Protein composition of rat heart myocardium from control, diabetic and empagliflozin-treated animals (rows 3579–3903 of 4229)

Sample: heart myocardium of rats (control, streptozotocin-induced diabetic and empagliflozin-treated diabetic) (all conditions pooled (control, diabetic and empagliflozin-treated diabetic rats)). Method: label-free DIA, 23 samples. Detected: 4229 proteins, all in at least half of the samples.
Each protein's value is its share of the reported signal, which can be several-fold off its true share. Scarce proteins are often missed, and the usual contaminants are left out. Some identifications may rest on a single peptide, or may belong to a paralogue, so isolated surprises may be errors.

- Bicd2, Bicaudal D homolog 2 (Drosophila); 2 ppm
- Pi4ka, Phosphatidylinositol 4-kinase alpha; 2 ppm
- Rmnd1, Required for meiotic nuclear division 1 homolog; 2 ppm
- Tcp11l2, T-complex protein 11-like protein 2; 2 ppm
- Clec10a, C-type lectin domain family 10 member A; 2 ppm
- Tpr, Nucleoprotein TPR; 2 ppm
- Kalrn, Kalirin; 2 ppm
- Pros1, Vitamin K-dependent protein S; 2 ppm
- Yipf5, Protein YIPF5; 2 ppm
- Ube3c, Ubiquitin-protein ligase E3C; 2 ppm
- Psmg1, Proteasome assembly chaperone 1; 2 ppm
- Nup160, Nucleoporin 160; 2 ppm
- Hexa, Beta-hexosaminidase subunit alpha; 2 ppm
- P01883, Ig delta chain C region; 2 ppm
- Mphosph8, M-phase phosphoprotein 8; 2 ppm
- Sf3b6, Splicing factor 3B, subunit 6; 2 ppm
- D3ZF21; 2 ppm
- Rars2, Probable arginine--tRNA ligase, mitochondrial; 2 ppm
- Thap11, THAP domain-containing protein 11; 2 ppm
- Mief2, Mitochondrial dynamics protein MID49; 2 ppm
- Ankrd31, Ankyrin repeat domain 31; 2 ppm
- Rwdd1, RWD domain-containing protein 1; 2 ppm
- Pip4k2c, Phosphatidylinositol 5-phosphate 4-kinase type-2 gamma; 2 ppm
- Arf2, ADP-ribosylation factor 2; 2 ppm
- Fggy, FGGY carbohydrate kinase domain-containing protein; 2 ppm
- Them6, Protein THEM6; 2 ppm
- H6pd, GDH/6PGL endoplasmic bifunctional protein; 2 ppm
- Chuk, Inhibitor of nuclear factor kappa-B kinase subunit alpha; 2 ppm
- Mia2, MIA SH3 domain ER export factor 2; 2 ppm
- Rab3gap1, Rab3 GTPase-activating protein catalytic subunit; 2 ppm
- Usp25, Ubiquitin carboxyl-terminal hydrolase 25; 2 ppm
- Mthfd1l, Monofunctional C1-tetrahydrofolate synthase, mitochondrial; 2 ppm
- Edc4, Enhancer of mRNA-decapping protein 4; 2 ppm
- D3ZH40; 2 ppm
- Cenpv, Centromere protein V; 1.9 ppm
- Nudt21, Cleavage and polyadenylation specificity factor subunit 5; 1.9 ppm
- Atp9b, Probable phospholipid-transporting ATPase IIB; 1.9 ppm
- Ddx39a, ATP-dependent RNA helicase DDX39A; 1.9 ppm
- Stambp, STAM-binding protein; 1.9 ppm
- Sipa1, Signal-induced proliferation-associated protein 1; 1.9 ppm
- Scfd2, Sec1 family domain containing 2; 1.9 ppm
- Mon2, Protein MON2 homolog; 1.9 ppm
- Lyplal1, palmitoyl-protein hydrolase; 1.9 ppm
- Tab1, TGF-beta activated kinase 1/MAP3K7 binding protein 1; 1.9 ppm
- Asap2, ArfGAP with SH3 domain, ankyrin repeat and PH domain 2; 1.9 ppm
- Stx6, Syntaxin-6; 1.9 ppm
- Thy1, Thy-1 membrane glycoprotein; 1.9 ppm
- Hexb, Beta-hexosaminidase subunit beta; 1.9 ppm
- Fundc1, FUN14 domain-containing protein 1; 1.9 ppm
- Gipc1, PDZ domain-containing protein GIPC1; 1.9 ppm
- Pon2, Serum paraoxonase/arylesterase 2; 1.9 ppm
- F11r, Junctional adhesion molecule A; 1.9 ppm
- Naa80, N-alpha-acetyltransferase 80; 1.9 ppm
- Atp2b4, Plasma membrane calcium-transporting ATPase 4; 1.9 ppm
- Inpp4a, Inositol polyphosphate-4-phosphatase type I A; 1.9 ppm
- Trim32, E3 ubiquitin-protein ligase TRIM32; 1.9 ppm
- Clasp2, CLIP-associating protein 2; 1.9 ppm
- Epn2, Epsin-2; 1.9 ppm
- Sestd1, SEC14 domain and spectrin repeat-containing protein 1; 1.9 ppm
- Mtrex, Exosome RNA helicase MTR4; 1.9 ppm
- Srp68, Signal recognition particle subunit SRP68; 1.9 ppm
- Bin2, Bridging integrator 2; 1.9 ppm
- Ptpn23, Tyrosine-protein phosphatase non-receptor type 23; 1.9 ppm
- Trip12, E3 ubiquitin-protein ligase TRIP12; 1.9 ppm
- Inpp4b, Type II inositol 3,4-bisphosphate 4-phosphatase; 1.9 ppm
- Golga4, Golgin subfamily A member 4; 1.9 ppm
- Nrbp1, Nuclear receptor-binding protein; 1.9 ppm
- Slc4a3, Anion exchange protein 3; 1.9 ppm
- Tap1, Antigen peptide transporter 1; 1.9 ppm
- Gimap8, GTPase IMAP family member 8; 1.9 ppm
- Ptpra, Receptor-type tyrosine-protein phosphatase alpha; 1.9 ppm
- St3gal6, Type 2 lactosamine alpha-2,3-sialyltransferase; 1.9 ppm
- Fam20b, FAM20B, glycosaminoglycan xylosylkinase; 1.9 ppm
- Agfg2, ArfGAP with FG repeats 2; 1.9 ppm
- Enah, Protein enabled homolog; 1.9 ppm
- Acaca, Acetyl-CoA carboxylase 1; 1.9 ppm
- Cpeb3, Cytoplasmic polyadenylation element binding protein 3; 1.9 ppm
- Rbm42, RNA-binding protein 42; 1.9 ppm
- Cnrip1, CB1 cannabinoid receptor-interacting protein 1; 1.8 ppm
- Vars2, Valine--tRNA ligase, mitochondrial; 1.8 ppm
- Lrrc40, Leucine rich repeat containing 40; 1.8 ppm
- Lmf1, Lipase maturation factor; 1.8 ppm
- Ipo9, Importin 9; 1.8 ppm
- Sh3pxd2b, SH3 and PX domain-containing protein 2B; 1.8 ppm
- Gsta6, Glutathione S-transferase A6; 1.8 ppm
- Polr2e, DNA-directed RNA polymerases I, II, and III subunit RPABC1; 1.8 ppm
- Nde1, Nuclear distribution protein nudE homolog 1; 1.8 ppm
- Igfbp7, Insulin-like growth factor binding protein 7; 1.8 ppm
- Trappc9, Trafficking protein particle complex subunit 9; 1.8 ppm
- Rbck1, RanBP-type and C3HC4-type zinc finger-containing protein 1; 1.8 ppm
- Sh3gl1, Endophilin-A2; 1.8 ppm
- Fyco1, FYVE and coiled-coil domain-containing protein 1; 1.8 ppm
- Ncdn, Neurochondrin; 1.8 ppm
- Ube2o, Ubiquitin-conjugating enzyme E2O; 1.8 ppm
- Abcc1, Multidrug resistance-associated protein 1; 1.8 ppm
- Scfd1, Sec1 family domain-containing protein 1; 1.8 ppm
- Mical3, F-actin monooxygenase; 1.8 ppm
- Rbks, Ribokinase; 1.8 ppm
- Myo3b, non-specific serine/threonine protein kinase; 1.8 ppm
- Q3MID6; 1.8 ppm
- Mtus2, RGD1562533 protein; 1.8 ppm
- Q4KM75; 1.8 ppm
- Gatd1, Glutamine amidotransferase-like class 1 domain-containing protein 1; 1.8 ppm
- Acbd5, Acyl-CoA-binding domain-containing protein 5; 1.8 ppm
- Lpgat1, Lysophosphatidylglycerol acyltransferase 1; 1.8 ppm
- Arhgap17, Rho GTPase-activating protein 17; 1.8 ppm
- Usp28, Ubiquitin carboxyl-terminal hydrolase 28; 1.8 ppm
- Cnn2, Calponin; 1.8 ppm
- Exosc5, Exosome component 5; 1.8 ppm
- Abr, Active breakpoint cluster region-related protein; 1.8 ppm
- Rae1, mRNA export factor; 1.8 ppm
- Dyrk1a, Dual specificity tyrosine-phosphorylation-regulated kinase 1A; 1.8 ppm
- Oas1a, 2'-5'-oligoadenylate synthase 1A; 1.8 ppm
- Stau1, Double-stranded RNA-binding protein Staufen homolog 1; 1.8 ppm
- Gab1, GRB2-associated binding protein 1; 1.8 ppm
- Ppic, Peptidyl-prolyl cis-trans isomerase; 1.8 ppm
- C2, Complement C2; 1.8 ppm
- Pex1, Peroxisomal ATPase PEX1; 1.8 ppm
- Gapvd1, GTPase activating protein and VPS9 domains 1; 1.8 ppm
- Washc1, WASH complex subunit 1; 1.8 ppm
- Tars3, threonine--tRNA ligase; 1.8 ppm
- Washc2, WASH complex subunit 2; 1.8 ppm
- Adpgk, ADP-dependent glucokinase; 1.8 ppm
- Fhip1b, FHF complex subunit HOOK-interacting protein 1B; 1.8 ppm
- Fbxo22, F-box protein 22; 1.8 ppm
- Acat2, Acetyl-CoA acetyltransferase, cytosolic; 1.8 ppm
- Q6P9U7, L-lactate dehydrogenase; 1.8 ppm
- Aamp, Angio-associated, migratory cell protein; 1.7 ppm
- Tnks1bp1, Tankyrase 1 binding protein 1; 1.7 ppm
- Pik3ca, Phosphatidylinositol 4,5-bisphosphate 3-kinase catalytic subunit alpha isoform; 1.7 ppm
- Ccdc91, Coiled-coil domain-containing protein 91; 1.7 ppm
- Mcur1, Mitochondrial calcium uniporter regulator 1; 1.7 ppm
- Slc41a3, Solute carrier family 41 member 3; 1.7 ppm
- Strn, Striatin; 1.7 ppm
- Nme3, Nucleoside diphosphate kinase; 1.7 ppm
- Sod3, Extracellular superoxide dismutase [Cu-Zn]; 1.7 ppm
- Vps13d, Vacuolar protein sorting 13 homolog D; 1.7 ppm
- Srp19, Signal recognition particle 19 kDa protein; 1.7 ppm
- D3ZBB2; 1.7 ppm
- Afdn, Afadin; 1.7 ppm
- Tbc1d22a, TBC1 domain family, member 22a; 1.7 ppm
- Rrm1, Ribonucleoside-diphosphate reductase; 1.7 ppm
- Psme4, Proteasome activator complex subunit 4; 1.7 ppm
- Casp1, Caspase-1; 1.7 ppm
- Magoh, Protein mago nashi homolog; 1.7 ppm
- Coq10b, Coenzyme Q-binding protein COQ10 homolog B, mitochondrial; 1.7 ppm
- Q7TP06, Nucleoporin SEH1; 1.7 ppm
- Mars2, Methionine--tRNA ligase, mitochondrial; 1.7 ppm
- Pacs2, Phosphofurin acidic cluster sorting protein 2; 1.7 ppm
- Niban2, Protein Niban 2; 1.7 ppm
- Lrrc8a, Volume-regulated anion channel subunit LRRC8A; 1.7 ppm
- Grk2, Beta-adrenergic receptor kinase 1; 1.7 ppm
- Enpp1, Ectonucleotide pyrophosphatase/phosphodiesterase family member 1; 1.7 ppm
- Trmu, Mitochondrial tRNA-specific 2-thiouridylase 1; 1.7 ppm
- Chmp2b, Charged multivesicular body protein 2B; 1.7 ppm
- Srrm1, Serine and arginine repetitive matrix 1; 1.7 ppm
- A0A0G2JTK4; 1.7 ppm
- Rbm17, Splicing factor 45; 1.7 ppm
- Cog5, Conserved oligomeric Golgi complex subunit 5; 1.7 ppm
- Stk38, non-specific serine/threonine protein kinase; 1.7 ppm
- Parp14, Poly [ADP-ribose] polymerase; 1.7 ppm
- Tbce, Tubulin-specific chaperone E; 1.7 ppm
- Dnajc5, DnaJ homolog subfamily C member 5; 1.7 ppm
- Pbld, Phenazine biosynthesis-like domain-containing protein; 1.7 ppm
- Vps33b, Vacuolar protein sorting-associated protein 33B; 1.7 ppm
- O88550; 1.6 ppm
- Mrm3, Mitochondrial rRNA methyltransferase 3; 1.6 ppm
- Gckr, Glucokinase regulatory protein; 1.6 ppm
- Rab3gap2, Rab3 GTPase-activating protein non-catalytic subunit; 1.6 ppm
- AABR07026291.1, Ac1288; 1.6 ppm
- Atg4b, Cysteine protease ATG4B; 1.6 ppm
- Csrp2, Cysteine and glycine-rich protein 2; 1.6 ppm
- AABR07065782.1, Ig-like domain-containing protein; 1.6 ppm
- Prkaa1, 5'-AMP-activated protein kinase catalytic subunit alpha-1; 1.6 ppm
- Serac1, Protein SERAC1; 1.6 ppm
- Nasp, Nuclear autoantigenic sperm protein; 1.6 ppm
- Stat6, Signal transducer and activator of transcription; 1.6 ppm
- Lsamp, Limbic system-associated membrane protein; 1.6 ppm
- Pycr2, Pyrroline-5-carboxylate reductase 2; 1.6 ppm
- Fbln2, Fibulin-2; 1.6 ppm
- Cadps, Calcium-dependent secretion activator 1; 1.6 ppm
- Ctdsp1, protein-serine/threonine phosphatase; 1.6 ppm
- Lrba, Lipopolysaccharide-responsive and beige-like anchor protein; 1.6 ppm
- Trappc10, Trafficking protein particle complex subunit 10; 1.6 ppm
- Lsp1, Lymphocyte specific 1, isoform CRA_a; 1.6 ppm
- Bles03, UPF0696 protein C11orf68 homolog; 1.6 ppm
- Tor1aip2, Torsin-1A-interacting protein 2; 1.6 ppm
- Fbxo7, F-box only protein 7; 1.6 ppm
- Smu1, WD40 repeat-containing protein SMU1; 1.6 ppm
- Gabarapl2, Gamma-aminobutyric acid receptor-associated protein-like 2; 1.6 ppm
- Tbl1xr1, F-box-like/WD repeat-containing protein TBL1XR1; 1.6 ppm
- Gtf2i, General transcription factor II-I; 1.6 ppm
- Nckipsd, NCK interacting protein with SH3 domain; 1.6 ppm
- Hacl1, 2-hydroxyacyl-CoA lyase 1; 1.6 ppm
- Riox2, Ribosomal oxygenase 2; 1.6 ppm
- Nolc1, Nucleolar and coiled-body phosphoprotein 1; 1.6 ppm
- M0RCC9; 1.6 ppm
- Slfn5, Schlafen family member 5; 1.6 ppm
- P4ha1, Prolyl 4-hydroxylase subunit alpha-1; 1.6 ppm
- Myo18b, Myosin XVIIIb; 1.6 ppm
- Rcn2, Reticulocalbin-2; 1.6 ppm
- Dnajc16, DnaJ homolog subfamily C member 16; 1.6 ppm
- Myo9b, Unconventional myosin-IXb; 1.6 ppm
- Slain2, SLAIN motif family, member 2; 1.6 ppm
- Ncln, BOS complex subunit NCLN; 1.6 ppm
- Srrm2, Serine/arginine repetitive matrix 2; 1.6 ppm
- Fnta, Protein farnesyltransferase/geranylgeranyltransferase type-1 subunit alpha; 1.6 ppm
- B5DEJ5; 1.6 ppm
- Lima1, LIM domain and actin-binding protein 1; 1.6 ppm
- Q642A9; 1.6 ppm
- Cox7b, Cytochrome c oxidase subunit 7B, mitochondrial; 1.6 ppm
- Nup62, Nuclear pore glycoprotein p62; 1.6 ppm
- Synj1, Synaptojanin-1; 1.6 ppm
- Gns, N-acetylglucosamine-6-sulfatase; 1.6 ppm
- Miga2, Mitoguardin 2; 1.6 ppm
- Exoc2, Exocyst complex component 2; 1.6 ppm
- Triobp, TRIO and F-actin binding protein; 1.6 ppm
- Gna12, Guanine nucleotide-binding protein subunit alpha-12; 1.6 ppm
- Prkce, Protein kinase C epsilon type; 1.6 ppm
- Lzic, Protein LZIC; 1.6 ppm
- Wdr82, WD repeat-containing protein 82; 1.5 ppm
- Mia3, MIA SH3 domain ER export factor 3; 1.5 ppm
- Tap2, Antigen peptide transporter 2; 1.5 ppm
- Sqstm1, Sequestosome-1; 1.5 ppm
- Mark2, Serine/threonine-protein kinase MARK2; 1.5 ppm
- U2af1, U2 small nuclear RNA auxiliary factor 1; 1.5 ppm
- Abcf3, ATP-binding cassette sub-family F member 3; 1.5 ppm
- Stk38l, non-specific serine/threonine protein kinase; 1.5 ppm
- A0A0G2K1M7; 1.5 ppm
- Entpd2, Ectonucleoside triphosphate diphosphohydrolase 2; 1.5 ppm
- Itm2c, Integral membrane protein 2C; 1.5 ppm
- Ssrp1, FACT complex subunit SSRP1; 1.5 ppm
- Lpin1, phosphatidate phosphatase; 1.5 ppm
- Abcb6, ATP-binding cassette sub-family B member 6; 1.5 ppm
- Ubr1, E3 ubiquitin-protein ligase; 1.5 ppm
- Tbc1d15, TBC1 domain family, member 15; 1.5 ppm
- Pnpla4, Patatin like phospholipase domain containing 4; 1.5 ppm
- Ddx23, RNA helicase; 1.5 ppm
- Gnpat, Dihydroxyacetone phosphate acyltransferase; 1.5 ppm
- Nup54, Nuclear pore complex protein Nup54; 1.5 ppm
- Lig3, DNA ligase; 1.5 ppm
- Pik3r1, Phosphoinositide-3-kinase regulatory subunit 1; 1.5 ppm
- Crmp1, Dihydropyrimidinase-related protein 1; 1.5 ppm
- Tmem245, Transmembrane protein 245; 1.5 ppm
- Rab28, Ras-related protein Rab-28; 1.5 ppm
- Abcc4, ATP-binding cassette subfamily C member 4; 1.5 ppm
- Fasn, Fatty acid synthase; 1.5 ppm
- Prkdc, DNA-dependent protein kinase catalytic subunit; 1.5 ppm
- Spag7, Sperm-associated antigen 7; 1.5 ppm
- Myo1e, Unconventional myosin-Ie; 1.5 ppm
- Gca, Grancalcin; 1.5 ppm
- Eif2b3, Translation initiation factor eIF2B subunit gamma; 1.5 ppm
- Fryl, FRY like transcription coactivator; 1.5 ppm
- Cmc4, C-X9-C motif containing 4; 1.5 ppm
- Ogfr, Opioid growth factor receptor; 1.5 ppm
- Cnot1, CCR4-NOT transcription complex, subunit 1; 1.5 ppm
- Pklr, Pyruvate kinase PKLR; 1.5 ppm
- Clec14a, C-type lectin domain family 14 member A; 1.5 ppm
- Itgb2, Integrin beta; 1.5 ppm
- Vipas39, Spermatogenesis-defective protein 39 homolog; 1.5 ppm
- Fbxo4, F-box only protein 4; 1.5 ppm
- Mtfmt, Methionyl-tRNA formyltransferase, mitochondrial; 1.5 ppm
- Ppox, Amine oxidase; 1.5 ppm
- Nup98, Nuclear pore complex protein Nup98-Nup96; 1.5 ppm
- Sema4b, Semaphorin 4B; 1.4 ppm
- Clcc1, Chloride channel CLIC-like protein 1; 1.4 ppm
- Map3k5, mitogen-activated protein kinase kinase kinase; 1.4 ppm
- Impact, Protein IMPACT; 1.4 ppm
- Mblac2, Acyl-coenzyme A thioesterase MBLAC2; 1.4 ppm
- Wdr18, WD repeat-containing protein 18; 1.4 ppm
- Efl1, Elongation factor-like GTPase 1; 1.4 ppm
- Relch, RAB11-binding protein RELCH; 1.4 ppm
- Ace, Angiotensin-converting enzyme; 1.4 ppm
- Nck2, Cytoplasmic protein; 1.4 ppm
- Cog4, Conserved oligomeric Golgi complex subunit 4; 1.4 ppm
- Ranbp3, RAN binding protein 3; 1.4 ppm
- Pls1, Plastin 1; 1.4 ppm
- Csnk2a2, Casein kinase II subunit alpha; 1.4 ppm
- Sra1, Steroid receptor RNA activator 1; 1.4 ppm
- Dhps, Deoxyhypusine synthase; 1.4 ppm
- Usp19, Ubiquitin carboxyl-terminal hydrolase 19; 1.4 ppm
- Zc3hav1, Zinc finger CCCH-type antiviral protein 1; 1.4 ppm
- Uck2, Uridine-cytidine kinase 2; 1.4 ppm
- Ubtf, Nucleolar transcription factor 1; 1.4 ppm
- Rptor, Regulatory associated protein of MTOR, complex 1; 1.4 ppm
- Abcb1, ATP-dependent translocase ABCB1; 1.4 ppm
- Nup153, Nuclear pore complex protein Nup153; 1.4 ppm
- Eral1, GTPase Era, mitochondrial; 1.4 ppm
- Mtmr6, Phosphatidylinositol-3,5-bisphosphate 3-phosphatase MTMR6; 1.4 ppm
- B5DF58; 1.4 ppm
- Klhl22, Kelch-like protein 22; 1.4 ppm
- Cox10, Protoheme IX farnesyltransferase, mitochondrial; 1.4 ppm
- M0R5V1; 1.4 ppm
- D3ZLF0; 1.4 ppm
- Armcx3, Armadillo repeat-containing X-linked protein 3; 1.4 ppm
- Snca, Alpha-synuclein; 1.4 ppm
- Gabpa, GA binding protein transcription factor subunit alpha; 1.4 ppm
- Naalad2, N-acetylated-alpha-linked acidic dipeptidase 2; 1.4 ppm
- Necap1, Adaptin ear-binding coat-associated protein 1; 1.4 ppm
- Itsn1, Intersectin-1; 1.4 ppm
- Ptbp3, Polypyrimidine tract-binding protein 3; 1.4 ppm
- Q5XIN4; 1.4 ppm
- Fgf12/Fgf14, Fibroblast growth factor 12; 1.4 ppm
- C1r, Complement C1r subcomponent; 1.4 ppm
- Arfgef2, Brefeldin A-inhibited guanine nucleotide-exchange protein 2; 1.3 ppm
- Mtrf1l, Peptide chain release factor 1-like, mitochondrial; 1.3 ppm
- Dip2b, Disco-interacting protein 2 homolog B; 1.3 ppm
- Leprotl1, Leptin receptor overlapping transcript-like 1; 1.3 ppm
- D4A4L6; 1.3 ppm
- D4A3X1; 1.3 ppm
- Nop58, Nucleolar protein 58; 1.3 ppm
- Fbxo3, F-box only protein 3; 1.3 ppm
- Gripap1, GRIP1-associated protein 1; 1.3 ppm
- Erbin, Erbb2 interacting protein; 1.3 ppm
- Slc67a1, Solute carrier family 22 member 18; 1.3 ppm
- Dcaf11, DDB1- and CUL4-associated factor 11; 1.3 ppm
- Mettl26, Methyltransferase-like 26; 1.3 ppm
- Cnot9, CCR4-NOT transcription complex subunit 9; 1.3 ppm
- Nup37, Nucleoporin Nup37; 1.3 ppm
- Hpgds, Hematopoietic prostaglandin D synthase; 1.3 ppm
- Efemp1, EGF-containing fibulin-like extracellular matrix protein 1; 1.3 ppm
- Atp6v1d, V-type proton ATPase subunit D; 1.3 ppm
- Ranbp9, RAN binding protein 9; 1.3 ppm
- Fgl2, Fibrinogen-like 2; 1.3 ppm
- Abhd6, Monoacylglycerol lipase ABHD6; 1.3 ppm